Title: MAP2K6 (Dual specificity mitogen-activated protein kinase kinase 6), Homo sapiens (entries 1 to 196 of 393)

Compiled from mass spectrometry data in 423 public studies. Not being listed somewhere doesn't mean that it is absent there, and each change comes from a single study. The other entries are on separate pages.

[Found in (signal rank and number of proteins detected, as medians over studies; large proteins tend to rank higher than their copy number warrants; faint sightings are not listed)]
  KCNR cells — rank 590 of 8700 (1 study)
  MAST109 cells — rank 760 of 8700 (1 study)
  LM3 cells — rank 680 of 5300 (1 study)
  Mast97 cells — rank 970 of 8700 (1 study)
  prostate cancer organoids — rank 1100 of 7100 (1 study)
  soleus muscle — rank 930 of 4700 (2 studies, 660 to 1200)
  skeletal muscle — rank 760 of 2600 (12 studies, middle half 650 to 890)
  iPSC-derived neuronal cells — rank 1300 of 7600 (1 study)
  iPSC-derived dopaminergic neurons — rank 1400 of 8800 (1 study)
  cerebral organoids — rank 1200 of 6100 (6 studies, 840 to 2100)
  cancer cell lines — rank 1500 of 7300 (1 study)
  iPSC-derived midbrain progenitor cells — rank 1400 of 6700 (1 study)
  iPSC-derived cardiomyocytes — rank 1400 of 6200 (3 studies, 1300 to 2000)
  sensorimotor cortex — rank 1000 of 3200 (1 study)
  neural stem cells — rank 1700 of 8400 (2 studies, 1000 to 2300)
  middle temporal gyrus — rank 1000 of 3200 (1 study)
  cartilage chondrocytes — rank 1000 of 3100 (1 study)
  teratoma — rank 1100 of 3400 (1 study)
  Ewing sarcoma xenograft tumors (Homo sapiens with Mus musculus) — rank 1400 of 5600 (1 study)
  LS174T cells — rank 1500 of 6000 (1 study)
  SH-SY5Y cells — rank 1600 of 7300 (14 studies, middle half 1400 to 1900)
  colon goblet cells — rank 1600 of 6800 (1 study)
  K029A cells — rank 1600 of 6600 (1 study)
  hESC-derived organoids — rank 1700 of 7200 (1 study)
  NLF cells — rank 1200 of 3600 (1 study)
  iPSC-derived neurons — rank 1700 of 6800 (6 studies, 640 to 2200)
  skeletal muscle fibers — rank 1000 of 2400 (4 studies, 960 to 1500)
  tumor — rank 1700 of 6200 (1 study)
  iPSC-derived cardiac cells — rank 1800 of 6800 (1 study)
  stem cell-derived cerebral organoids — rank 1700 of 5600 (1 study)
  differentiated neural progenitor cells — rank 1700 of 5900 (1 study)
  iPSC-derived cardiomyocyte differentiation culture — rank 1500 of 4400 (1 study)
  induced neurons — rank 1800 of 6700 (4 studies, 1400 to 2400)
  neural progenitor cells — rank 1900 of 7300 (3 studies, 1000 to 2700)
  white matter — rank 1900 of 6900 (1 study)
  medulloblastoma — rank 2000 of 7700 (2 studies, 1200 to 2800)
  LNCaP AI cells — rank 1900 of 6700 (1 study)
  NB1 cells — rank 2100 of 8300 (2 studies, 1100 to 3100)
  iPSC-derived cortical neurons — rank 1700 of 5500 (2 studies, 1600 to 1800)
  prostate tumor orthograft (Homo sapiens with Mus musculus) — rank 1300 of 3100 (1 study)
  pluripotent stem cell-derived neurons — rank 1500 of 4100 (1 study)
  articular chondrocytes — rank 2000 of 7200 (1 study)
  prefrontal cortex — rank 2200 of 8500 (1 study)
  iPSC-derived podocytes — rank 1400 of 3400 (1 study)
  Caco-2 cells — rank 2000 of 6800 (3 studies, 1700 to 5100)
  double-positive cells — rank 1900 of 5800 (1 study)
  hepatic progenitor cells — rank 1400 of 3400 (1 study)
  cortical organoids — rank 1700 of 4900 (4 studies, 1300 to 2200)
  brain organoids (Homo sapiens with Oropouche virus) — rank 1800 of 5200 (1 study)
  iPSC-derived cardioids — rank 1700 of 4600 (1 study)
  neurons — rank 2000 of 5800 (1 study)
  monocytes — rank 1400 of 2800 (1 study)
  iPSC-derived neural cells — rank 2400 of 8300 (1 study)
  U-87 MG cells — rank 1300 of 2500 (1 study)
  A549 cells (Homo sapiens with Influenza A virus) — rank 2500 of 8600 (3 studies, 1500 to 4700)
  transplanted colon organoids — rank 1900 of 4700 (1 study)
  neural stem cell spheroids — rank 1400 of 2600 (1 study)
  bone marrow plasma cells — rank 2100 of 5900 (1 study)
  MOLT-4 cells — rank 2100 of 5600 (2 studies, 1900 to 2300)
  induced pluripotent stem cells — rank 2500 of 7800 (13 studies, middle half 2200 to 2900)
  dermal microvascular endothelial cells — rank 2200 of 6500 (1 study)
  2-cell embryo — rank 2200 of 6100 (1 study)
  muscle-tendon tissue — rank 1500 of 3000 (1 study)
  embryoid bodies — rank 2400 of 7200 (1 study)
  synovial membrane — rank 2400 of 7000 (1 study)
  naive T cells — rank 2100 of 5400 (1 study)
  premotor cortex — rank 1800 of 3700 (1 study)
  LOUCY cells — rank 1800 of 3600 (1 study)
  embryonic stem cells — rank 2500 of 7200 (5 studies, 2000 to 3200)
  kidney — rank 2400 of 6400 (1 study)
  colorectal adenoma — rank 2400 of 6300 (2 studies, 2100 to 2700)
  memory T cells — rank 2300 of 5500 (1 study)
  pluripotent stem cells — rank 2300 of 5600 (1 study)
  KM12C cells — rank 2600 of 6800 (1 study)
  A2780 cells — rank 2700 of 7300 (3 studies, 2600 to 3200)
  iPSC-derived midbrain dopaminergic neurons — rank 2600 of 6800 (2 studies, 1400 to 3800)
  medulloblastoma tumor — rank 2900 of 8300 (1 study)
  A549 cells — rank 2700 of 7100 (18 studies, middle half 2000 to 3000)
  T47D cells — rank 2400 of 5600 (3 studies, 1200 to 3000)
  differentiated neurons — rank 1800 of 3200 (1 study)
  NBL-S cells — rank 2000 of 3900 (1 study)
  kidney tubulointerstitium — rank 2700 of 6800 (1 study)
  temporal cortex — rank 2200 of 4800 (2 studies, 1900 to 2600)
  colon mucosa — rank 2200 of 4600 (2 studies, 2100 to 2300)
  LS180 cells — rank 3400 of 11000 (1 study)
  2102Ep cells — rank 1800 of 3200 (1 study)
  Merkel cell carcinoma xenograft tumor (Homo sapiens with Mus musculus) — rank 3400 of 11000 (1 study)
  A673 cells — rank 2600 of 6300 (1 study)
  telencephalic organoids — rank 2500 of 5900 (1 study)
  heart — rank 1700 of 2800 (1 study)
  iPSC-derived microglia — rank 2700 of 6700 (2 studies, 2400 to 3000)
  breast tumor — rank 2500 of 5800 (2 studies, 2000 to 3000)
  A549-ACE2 cells — rank 2400 of 5100 (3 studies, 2300 to 3500)
  A549-ACE2 cells (Homo sapiens with Severe acute respiratory syndrome-related coronavirus) — rank 2300 of 4800 (1 study)
  HEK293T cells — rank 2800 of 6700 (24 studies, middle half 2300 to 3600)
  mobilized peripheral blood CD34+ cells — rank 3100 of 8300 (1 study)
  JeKo-1 cells — rank 2500 of 5500 (1 study)
  OMM2.5 cells — rank 2000 of 3400 (1 study)
  brainstem — rank 2200 of 4000 (1 study)
  A549 cells (Homo sapiens with Simian adenovirus Y25 with Severe acute respiratory syndrome coronavirus 2) — rank 2700 of 6400 (1 study)
  A-498 cells — rank 3000 of 7400 (1 study)
  LUHMES cells — rank 2400 of 4700 (2 studies, 2300 to 2400)
  MEL202 R625G-DEG cells — rank 3100 of 7900 (1 study)
  occipital cortex — rank 2100 of 3800 (1 study)
  SEM cells — rank 3100 of 8100 (1 study)
  A549-ACE2 cells (Homo sapiens with Severe acute respiratory syndrome coronavirus 2) — rank 2500 of 5200 (3 studies, 2300 to 3400)
  germinal vesicle oocytes — rank 2700 of 6000 (1 study)
  frontal lobe — rank 1900 of 2900 (1 study)
  kidney organoids — rank 2200 of 3800 (2 studies, 1500 to 2800)
  SK-BR-3 cells — rank 2600 of 5600 (1 study)
  EA.hy926 cells — rank 3100 of 7900 (2 studies, 3000 to 3300)
  hippocampus — rank 2400 of 4700 (2 studies, 1800 to 3000)
  MOLT-16 cells — rank 2000 of 3400 (1 study)
  CD34+ hematopoietic stem/progenitor cells — rank 3000 of 7000 (1 study)
  Huh7 cells (Homo sapiens with SARS coronavirus) — rank 2900 of 6500 (1 study)
  GSC456 glioblastoma stem cells — rank 3000 of 7000 (1 study)
  T cells — rank 2500 of 4700 (2 studies, 2000 to 3000)
  leukemic stem/progenitor cells — rank 3200 of 7800 (1 study)
  stem cell-derived cardiomyocyte aggregates — rank 2300 of 4000 (1 study)
  Panc-1 cells — rank 3100 of 7000 (2 studies, 3000 to 3100)
  exocrine pancreas — rank 2800 of 5800 (2 studies, 1600 to 4000)
  endometrium — rank 2300 of 4000 (1 study)
  VCaP cells — rank 2900 of 6300 (2 studies, 2800 to 3000)
  293T cells — rank 3200 of 7600 (1 study)
  lymphoma cell lines — rank 3500 of 9100 (1 study)
  thymus — rank 2000 of 3100 (1 study)
  retinal pigment epithelium — rank 3100 of 7100 (1 study)
  hepatocyte-like cells — rank 2100 of 3300 (1 study)
  Flp-In T-REx 293 cells — rank 3400 of 8300 (1 study)
  olfactory bulb — rank 2200 of 3300 (1 study)
  brain — rank 2600 of 4700 (3 studies, 2000 to 3900)
  colorectal cancer organoids — rank 3000 of 6400 (1 study)
  PC-3 cells — rank 3200 of 7200 (6 studies, 2800 to 4900)
  lung — rank 3700 of 9800 (2 studies, 2200 to 5200)
  293T cells (Homo sapiens with Severe acute respiratory syndrome coronavirus 2) — rank 3300 of 7600 (1 study)
  tear fluid — rank 2100 of 3200 (2 studies, 2000 to 2300)
  melanoma cells — rank 3000 of 6100 (2 studies, 2900 to 3100)
  foreskin fibroblasts — rank 3600 of 9000 (1 study)
  trophectoderm-like cells — rank 3500 of 8600 (1 study)
  A375 cells — rank 3000 of 6000 (9 studies, middle half 2700 to 3300)
  Ishikawa cells — rank 2800 of 5400 (2 studies, 2500 to 3200)
  HMy2.C1R cells — rank 3400 of 7700 (1 study)
  SK-N-BE(2) cells (Homo sapiens with Human alphaherpesvirus 3) — rank 2900 of 5600 (1 study)
  lentoid bodies — rank 3600 of 8700 (1 study)
  prostate cancer cells — rank 3800 of 9600 (1 study)
  U937 cells — rank 3300 of 7300 (1 study)
  COR-L24 cells — rank 3600 of 8500 (1 study)
  LP-1 cells — rank 3500 of 8100 (1 study)
  colon — rank 2600 of 4400 (3 studies, 1400 to 3800)
  CCRF-CEM cells — rank 2400 of 3600 (1 study)
  cardiac endothelial cells — rank 3600 of 8400 (1 study)
  cerebral cortex — rank 3000 of 5600 (3 studies, 2500 to 3600)
  SK-N-BE(2) cells — rank 3200 of 6600 (2 studies, 2700 to 3700)
  skin — rank 2900 of 5400 (1 study)
  peripheral blood leukocytes — rank 2500 of 4100 (1 study)
  lung endothelial cells — rank 3700 of 8500 (1 study)
  substantia nigra — rank 2800 of 5000 (2 studies, 2500 to 3200)
  IGROV1 cells — rank 2900 of 5200 (1 study)
  dentate gyrus — rank 2800 of 4900 (1 study)
  NALM-6 cells — rank 3600 of 8100 (1 study)
  HepG2 cells — rank 3400 of 7200 (15 studies, middle half 2900 to 3800)
  peripheral blood mononuclear cells — rank 3200 of 6100 (4 studies, 3100 to 3300)
  jejunal enteroids — rank 3300 of 6700 (1 study)
  A549 cells (Homo sapiens with Influenza B virus) — rank 3000 of 5300 (1 study)
  LNCaP cells — rank 3600 of 7700 (2 studies, 3200 to 4000)
  kidney endothelial cells — rank 3800 of 8500 (1 study)
  iPSC-derived astrocytes — rank 3400 of 6900 (2 studies, 2600 to 4200)
  colorectal tumor — rank 3700 of 8000 (2 studies, 3000 to 4400)
  brain endothelial cells — rank 3800 of 8500 (1 study)
  T-ALL cells — rank 3600 of 7500 (1 study)
  A375R cells — rank 3100 of 5600 (1 study)
  LGG275 astrocytoma cells — rank 3000 of 5300 (1 study)
  ovarian tumor — rank 3600 of 7300 (3 studies, 2100 to 4100)
  endothelial colony forming cells — rank 3800 of 8300 (1 study)
  CA1 region of hippocampus — rank 3000 of 5300 (1 study)
  mammary epithelial and breast cancer cell lines — rank 2700 of 4300 (1 study)
  Jurkat cells — rank 3500 of 6800 (9 studies, middle half 2800 to 4300)
  jejunal enterocytes — rank 3300 of 6200 (1 study)
  ovarian clear cell carcinoma cells — rank 3300 of 6100 (1 study)
  colon organoids — rank 3600 of 7500 (1 study)
  Huh7 cells (Homo sapiens with MERS coronavirus) — rank 3500 of 6900 (1 study)
  enteroids — rank 3400 of 6300 (1 study)
  HT-29 cells — rank 4200 of 9400 (2 studies, 4100 to 4200)
  sperm — rank 3500 of 6800 (2 studies, 3400 to 3700)
  MM.1S cells — rank 3600 of 6900 (4 studies, 2900 to 4200)
  cerebellum — rank 2700 of 3900 (1 study)
  blood outgrowth endothelial cells — rank 3900 of 8300 (1 study)
  intermediate monocytes — rank 2800 of 4100 (1 study)
  jejunal mucosa — rank 3500 of 6400 (1 study)
  induced hepatocytes — rank 3300 of 5900 (1 study)
  HEK293 cells — rank 3700 of 7300 (19 studies, middle half 3200 to 4600)
  KM12SM cells — rank 3600 of 6700 (1 study)
  MCF7 and T47D cells — rank 3800 of 7400 (1 study)
  NT2-D1 cells — rank 3100 of 4800 (1 study)
  intestinal epithelial cell monolayers — rank 3300 of 5500 (1 study)
  placenta barrier model — rank 3700 of 7000 (1 study)